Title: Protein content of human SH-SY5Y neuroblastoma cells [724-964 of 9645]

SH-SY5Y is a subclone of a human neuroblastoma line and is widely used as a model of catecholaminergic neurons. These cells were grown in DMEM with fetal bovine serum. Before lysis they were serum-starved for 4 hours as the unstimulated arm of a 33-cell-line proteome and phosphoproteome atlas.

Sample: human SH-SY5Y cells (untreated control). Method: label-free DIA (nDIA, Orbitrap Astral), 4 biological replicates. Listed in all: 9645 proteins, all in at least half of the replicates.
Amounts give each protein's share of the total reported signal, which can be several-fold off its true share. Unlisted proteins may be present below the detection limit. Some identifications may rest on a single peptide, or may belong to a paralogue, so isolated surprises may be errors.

724. BASP1, Brain acid soluble protein 1	0.024%
725. S100A6, Protein S100-A6	0.024%
726. SORD, Sorbitol dehydrogenase	0.024%
727. PUF60, Poly(U)-binding-splicing factor PUF60	0.024%
728. CKAP4, Cytoskeleton-associated protein 4	0.024%
729. PSMD9, 26S proteasome non-ATPase regulatory subunit 9	0.024%
730. PSMD3, 26S proteasome non-ATPase regulatory subunit 3	0.024%
731. UBA2, SUMO-activating enzyme subunit 2	0.024%
732. PRPS2, Ribose-phosphate pyrophosphokinase 2	0.024%
733. CBR1, Carbonyl reductase [NADPH] 1	0.024%
734. LUC7L, Putative RNA-binding protein Luc7-like 1	0.024%
735. CTNNA1, Catenin alpha-1	0.024%
736. SEC31A, Protein transport protein Sec31A	0.024%
737. SNRNP70, U1 small nuclear ribonucleoprotein 70 kDa	0.024%
738. UGDH, UDP-glucose 6-dehydrogenase	0.024%
739. ACTN4, Alpha-actinin-4	0.024%
740. SCP2, Sterol carrier protein 2	0.024%
741. MTCH2, Mitochondrial carrier homolog 2	0.024%
742. EEF1A2, Elongation factor 1-alpha 2	0.024%
743. RPN2, Dolichyl-diphosphooligosaccharide--protein glycosyltransferase subunit 2	0.024%
744. ARL2, ADP-ribosylation factor-like protein 2	0.024%
745. ITGB6, Integrin beta-6	0.024%
746. XPO1, Exportin-1	0.024%
747. MPDU1, Mannose-P-dolichol utilization defect 1 protein	0.023%
748. CYB5R3, NADH-cytochrome b5 reductase 3	0.023%
749. LRRC47, Leucine-rich repeat-containing protein 47	0.023%
750. IPO9, Importin-9	0.023%
751. PDCD6IP, Programmed cell death 6-interacting protein	0.023%
752. NUP93, Nuclear pore complex protein Nup93	0.023%
753. AK1, Adenylate kinase isoenzyme 1	0.023%
754. PFDN1, Prefoldin subunit 1	0.023%
755. MRPS34, Small ribosomal subunit protein mS34	0.023%
756. LSM5, U6 snRNA-associated Sm-like protein LSm5	0.023%
757. SAFB2, Scaffold attachment factor B2	0.023%
758. EIF3I, Eukaryotic translation initiation factor 3 subunit I	0.023%
759. SPCS2, Signal peptidase complex subunit 2	0.023%
760. NDUFB1, NADH dehydrogenase [ubiquinone] 1 beta subcomplex subunit 1	0.023%
761. CALD1, Caldesmon	0.023%
762. OXSR1, Serine/threonine-protein kinase OSR1	0.023%
763. CLIC4, Chloride intracellular channel protein 4	0.023%
764. PSMB3, Proteasome subunit beta type-3	0.023%
765. PNN, Pinin	0.023%
766. LAMP1, Lysosome-associated membrane glycoprotein 1	0.023%
767. EML4, Echinoderm microtubule-associated protein-like 4	0.023%
768. PSMA2, Proteasome subunit alpha type-2	0.023%
769. UBAP2L, Ubiquitin-associated protein 2-like	0.023%
770. IDH1, Isocitrate dehydrogenase [NADP] cytoplasmic	0.023%
771. SMAP, Small acidic protein	0.023%
772. XPO5, Exportin-5	0.023%
773. RRM2, Ribonucleoside-diphosphate reductase subunit M2	0.023%
774. PPP1CC, Serine/threonine-protein phosphatase PP1-gamma catalytic subunit	0.023%
775. RNPEP, Aminopeptidase B	0.023%
776. SCRN1, Secernin-1	0.023%
777. PRPF8, Pre-mRNA-processing-splicing factor 8	0.023%
778. SNRNP200, U5 small nuclear ribonucleoprotein 200 kDa helicase	0.023%
779. PRMT8, Protein arginine N-methyltransferase 8	0.022%
780. ATAD3A, ATPase family AAA domain-containing protein 3A	0.022%
781. PSMD8, 26S proteasome non-ATPase regulatory subunit 8	0.022%
782. PCMT1, Protein-L-isoaspartate(D-aspartate) O-methyltransferase	0.022%
783. CPNE1, Copine-1	0.022%
784. COPB2, Coatomer subunit beta'	0.022%
785. RAB2A, Ras-related protein Rab-2A	0.022%
786. CHCHD3, MICOS complex subunit MIC19	0.022%
787. SMC2, Structural maintenance of chromosomes protein 2	0.022%
788. HP1BP3, Heterochromatin protein 1-binding protein 3	0.022%
789. GDI1, Rab GDP dissociation inhibitor alpha	0.022%
790. U2AF1, Splicing factor U2AF 35 kDa subunit	0.022%
791. ALDH2, Aldehyde dehydrogenase, mitochondrial	0.022%
792. PAFAH1B3, Platelet-activating factor acetylhydrolase IB subunit alpha1	0.022%
793. PPME1, Protein phosphatase methylesterase 1	0.022%
794. PLD3, 5'-3' exonuclease PLD3	0.022%
795. PSMB7, Proteasome subunit beta type-7	0.022%
796. DDX42, ATP-dependent RNA helicase DDX42	0.022%
797. ATP5F1D, ATP synthase F(1) complex subunit delta, mitochondrial	0.022%
798. MSH2, DNA mismatch repair protein Msh2	0.022%
799. TMEM43, Transmembrane protein 43	0.022%
800. FKBP1A, Peptidyl-prolyl cis-trans isomerase FKBP1A	0.022%
801. SDHB, Succinate dehydrogenase [ubiquinone] iron-sulfur subunit, mitochondrial	0.022%
802. CTBP2, C-terminal-binding protein 2	0.022%
803. NAT10, RNA cytidine acetyltransferase	0.022%
804. NDUFB8, NADH dehydrogenase [ubiquinone] 1 beta subcomplex subunit 8, mitochondrial	0.022%
805. NOP58, Nucleolar protein 58	0.022%
806. PSPH, Phosphoserine phosphatase	0.022%
807. HADH, Hydroxyacyl-coenzyme A dehydrogenase, mitochondrial	0.021%
808. MSH6, DNA mismatch repair protein Msh6	0.021%
809. CBR3, Carbonyl reductase [NADPH] 3	0.021%
810. PRDX4, Peroxiredoxin-4	0.021%
811. ZYX, Zyxin	0.021%
812. PDCD10, Programmed cell death protein 10	0.021%
813. HINT1, Adenosine 5'-monophosphoramidase HINT1	0.021%
814. RPL18A, Large ribosomal subunit protein eL20	0.021%
815. NCBP1, Nuclear cap-binding protein subunit 1	0.021%
816. SEC11A, Signal peptidase complex catalytic subunit SEC11A	0.021%
817. UBQLN4, Ubiquilin-4	0.021%
818. SEC61A1, Protein transport protein Sec61 subunit alpha isoform 1	0.021%
819. TBL1XR1, F-box-like/WD repeat-containing protein TBL1XR1	0.021%
820. PRPF4, U4/U6 small nuclear ribonucleoprotein Prp4	0.021%
821. ATP5ME, ATP synthase F(0) complex subunit e, mitochondrial	0.021%
822. FARSB, Phenylalanine--tRNA ligase beta subunit	0.021%
823. ARF5, ADP-ribosylation factor 5	0.021%
824. HNRNPUL1, Heterogeneous nuclear ribonucleoprotein U-like protein 1	0.021%
825. PSME2, Proteasome activator complex subunit 2	0.021%
826. PPP2R2A, Serine/threonine-protein phosphatase 2A 55 kDa regulatory subunit B alpha isoform	0.021%
827. NMT1, Glycylpeptide N-tetradecanoyltransferase 1	0.021%
828. RPA1, Replication protein A 70 kDa DNA-binding subunit	0.021%
829. TAGLN3, Transgelin-3	0.021%
830. CHCHD2, Coiled-coil-helix-coiled-coil-helix domain-containing protein 2	0.021%
831. HACD3, Very-long-chain (3R)-3-hydroxyacyl-CoA dehydratase 3	0.021%
832. CKM, Creatine kinase M-type	0.021%
833. IRGQ, Immunity-related GTPase family Q protein	0.021%
834. PSMD12, 26S proteasome non-ATPase regulatory subunit 12	0.021%
835. DPM1, Dolichol-phosphate mannosyltransferase subunit 1	0.021%
836. PPID, Peptidyl-prolyl cis-trans isomerase D	0.021%
837. RAB6B, Ras-related protein Rab-6B	0.021%
838. MRPS23, Small ribosomal subunit protein mS23	0.021%
839. FTSJ3, pre-rRNA 2'-O-ribose RNA methyltransferase FTSJ3	0.021%
840. SRRT, Serrate RNA effector molecule homolog	0.02%
841. TCOF1, Treacle protein	0.02%
842. PAK2, Serine/threonine-protein kinase PAK 2	0.02%
843. PPP2CA, Serine/threonine-protein phosphatase 2A catalytic subunit alpha isoform	0.02%
844. PTRHD1, Putative peptidyl-tRNA hydrolase PTRHD1	0.02%
845. UQCR10, Cytochrome b-c1 complex subunit 9	0.02%
846. SH3GL2, Endophilin-A1	0.02%
847. SRPRB, Signal recognition particle receptor subunit beta	0.02%
848. DDX6, Probable ATP-dependent RNA helicase DDX6	0.02%
849. LYPLA2, Acyl-protein thioesterase 2	0.02%
850. MYDGF, Myeloid-derived growth factor	0.02%
851. XRN2, 5'-3' exoribonuclease 2	0.02%
852. GLTP, Glycolipid transfer protein	0.02%
853. PRMT5, Protein arginine N-methyltransferase 5	0.02%
854. ATXN10, Ataxin-10	0.02%
855. EZR, Ezrin	0.02%
856. NAMPT, Nicotinamide phosphoribosyltransferase	0.02%
857. ERO1A, ERO1-like protein alpha	0.02%
858. BDH2, Dehydrogenase/reductase SDR family member 6	0.02%
859. MRTO4, mRNA turnover protein 4 homolog	0.02%
860. SEC22B, Vesicle-trafficking protein SEC22b	0.02%
861. PNP, Purine nucleoside phosphorylase	0.02%
862. KIF5C, Kinesin heavy chain isoform 5C	0.02%
863. PYGB, Glycogen phosphorylase, brain form	0.02%
864. ELOB, Elongin-B	0.02%
865. CTPS1, CTP synthase 1	0.02%
866. PAFAH1B1, Platelet-activating factor acetylhydrolase IB subunit beta	0.02%
867. CSDE1, Cold shock domain-containing protein E1	0.02%
868. ELOC, Elongin-C	0.02%
869. MSI2, RNA-binding protein Musashi homolog 2	0.02%
870. BTF3, Transcription factor BTF3	0.02%
871. HSPA1L, Heat shock 70 kDa protein 1-like	0.02%
872. ERH, Enhancer of rudimentary homolog	0.02%
873. PRPF6, Pre-mRNA-processing factor 6	0.02%
874. AP2A1, AP-2 complex subunit alpha-1	0.02%
875. ARL3, ADP-ribosylation factor-like protein 3	0.02%
876. CRABP1, Cellular retinoic acid-binding protein 1	0.02%
877. PFKM, ATP-dependent 6-phosphofructokinase, muscle type	0.02%
878. THRAP3, Thyroid hormone receptor-associated protein 3	0.02%
879. APMAP, Adipocyte plasma membrane-associated protein	0.02%
880. DCTN2, Dynactin subunit 2	0.02%
881. AIMP1, Aminoacyl tRNA synthase complex-interacting multifunctional protein 1	0.02%
882. ARPC3, Actin-related protein 2/3 complex subunit 3	0.02%
883. NOC2L, Nucleolar complex protein 2 homolog	0.02%
884. NDUFA5, NADH dehydrogenase [ubiquinone] 1 alpha subcomplex subunit 5	0.02%
885. LONP1, Lon protease homolog, mitochondrial	0.02%
886. EIF3M, Eukaryotic translation initiation factor 3 subunit M	0.02%
887. EPRS1, Bifunctional glutamate/proline--tRNA ligase	0.02%
888. SMC4, Structural maintenance of chromosomes protein 4	0.02%
889. NDUFS8, NADH dehydrogenase [ubiquinone] iron-sulfur protein 8, mitochondrial	0.02%
890. EIF2S3, Eukaryotic translation initiation factor 2 subunit 3	0.02%
891. RO60, RNA-binding protein RO60	0.02%
892. RBBP7, Histone-binding protein RBBP7	0.019%
893. ATP2A2, Sarcoplasmic/endoplasmic reticulum calcium ATPase 2	0.019%
894. TXNRD1, Thioredoxin reductase 1, cytoplasmic	0.019%
895. CAPZA2, F-actin-capping protein subunit alpha-2	0.019%
896. RPA3, Replication protein A 14 kDa subunit	0.019%
897. CUTA, Protein CutA	0.019%
898. PTMS, Parathymosin	0.019%
899. MYO1B, Unconventional myosin-Ib	0.019%
900. UBE2O, (E3-independent) E2 ubiquitin-conjugating enzyme	0.019%
901. GOT1, Aspartate aminotransferase, cytoplasmic	0.019%
902. ALDH7A1, Alpha-aminoadipic semialdehyde dehydrogenase	0.019%
903. LANCL1, Glutathione S-transferase LANCL1	0.019%
904. CLINT1, Clathrin interactor 1	0.019%
905. TCEA1, Transcription elongation factor A protein 1	0.019%
906. ACTL6A, Actin-like protein 6A	0.019%
907. SNW1, SNW domain-containing protein 1	0.019%
908. TIMM13, Mitochondrial import inner membrane translocase subunit Tim13	0.019%
909. PTPA, Serine/threonine-protein phosphatase 2A activator	0.019%
910. UMPS, Uridine 5'-monophosphate synthase	0.019%
911. KLC1, Kinesin light chain 1	0.019%
912. DBNL, Drebrin-like protein	0.019%
913. SLC1A5, Neutral amino acid transporter B(0)	0.019%
914. YARS1, Tyrosine--tRNA ligase, cytoplasmic	0.019%
915. WDR43, WD repeat-containing protein 43	0.019%
916. DNAJC7, DnaJ homolog subfamily C member 7	0.019%
917. RRM1, Ribonucleoside-diphosphate reductase large subunit	0.019%
918. PTPN1, Tyrosine-protein phosphatase non-receptor type 1	0.019%
919. AP3B1, AP-3 complex subunit beta-1	0.019%
920. IMMT, MICOS complex subunit MIC60	0.019%
921. RHEB, GTP-binding protein Rheb	0.019%
922. HDAC2, Histone deacetylase 2	0.019%
923. SMARCA5, SWI/SNF-related matrix-associated actin-dependent regulator of chromatin subfamily A member 5	0.019%
924. CTSB, Cathepsin B	0.019%
925. ABCE1, ATP-binding cassette sub-family E member 1	0.019%
926. BAG6, Large proline-rich protein BAG6	0.019%
927. AIMP2, Aminoacyl tRNA synthase complex-interacting multifunctional protein 2	0.019%
928. FARSA, Phenylalanine--tRNA ligase alpha subunit	0.019%
929. EBNA1BP2, Probable rRNA-processing protein EBP2	0.019%
930. SNRPF, Small nuclear ribonucleoprotein F	0.019%
931. UGP2, UTP--glucose-1-phosphate uridylyltransferase	0.019%
932. NUP107, Nuclear pore complex protein Nup107	0.019%
933. EMD, Emerin	0.019%
934. ADSL, Adenylosuccinate lyase	0.019%
935. ATP5PF, ATP synthase peripheral stalk subunit F6, mitochondrial	0.019%
936. HK1, Hexokinase-1	0.019%
937. PFDN5, Prefoldin subunit 5	0.019%
938. DR1, Protein Dr1	0.019%
939. PSMD13, 26S proteasome non-ATPase regulatory subunit 13	0.019%
940. RPL34, Large ribosomal subunit protein eL34	0.019%
941. RTRAF, RNA transcription, translation and transport factor protein	0.019%
942. HNRNPUL2, Heterogeneous nuclear ribonucleoprotein U-like protein 2	0.018%
943. TFAM, Transcription factor A, mitochondrial	0.018%
944. EIF3H, Eukaryotic translation initiation factor 3 subunit H	0.018%
945. FUBP3, Far upstream element-binding protein 3	0.018%
946. NOP2, 28S rRNA (cytosine(4447)-C(5))-methyltransferase	0.018%
947. NOP56, Nucleolar protein 56	0.018%
948. VPS4B, Vacuolar protein sorting-associated protein 4B	0.018%
949. ERLIN2, Erlin-2	0.018%
950. DNAJA1, DnaJ homolog subfamily A member 1	0.018%
951. TNPO1, Transportin-1	0.018%
952. AIFM1, Apoptosis-inducing factor 1, mitochondrial	0.018%
953. MPST, 3-mercaptopyruvate sulfurtransferase	0.018%
954. UQCRC1, Cytochrome b-c1 complex subunit 1, mitochondrial	0.018%
955. SPTBN1, Spectrin beta chain, non-erythrocytic 1	0.018%
956. MKI67, Proliferation marker protein Ki-67	0.018%
957. ESYT1, Extended synaptotagmin-1	0.018%
958. DIS3, Exosome complex exonuclease RRP44	0.018%
959. DYNC1LI2, Cytoplasmic dynein 1 light intermediate chain 2	0.018%
960. MYBBP1A, Myb-binding protein 1A	0.018%
961. RCC1, Regulator of chromosome condensation	0.018%
962. SMARCA4, SWI/SNF-related matrix-associated actin-dependent regulator of chromatin subfamily A member 4	0.018%
963. ATP5MG, ATP synthase F(0) complex subunit g, mitochondrial	0.018%
964. PGLS, 6-phosphogluconolactonase	0.018%